Plasmodium falciparum PF3D7_1317400 – Zinc finger protein, putative [A0A5K1K928]

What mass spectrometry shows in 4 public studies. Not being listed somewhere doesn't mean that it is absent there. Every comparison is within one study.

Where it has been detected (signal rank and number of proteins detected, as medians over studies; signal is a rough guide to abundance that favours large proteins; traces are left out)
* cultured cells (Plasmodium falciparum with Homo sapiens)	no. 420 of 2500 (1 study)
* cultured cells	no. 600 of 3800 (2 studies, 500 to 700)
* asexual blood stage (Plasmodium falciparum with Homo sapiens)	no. 980 of 5900 (1 study)
* gametocytes	no. 1700 of 4300 (1 study)

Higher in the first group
* GID2 knockout vs wild type, in Plasmodium falciparum parasites in cultured human red blood cells, whole cell lysate: 1.6× (n=5)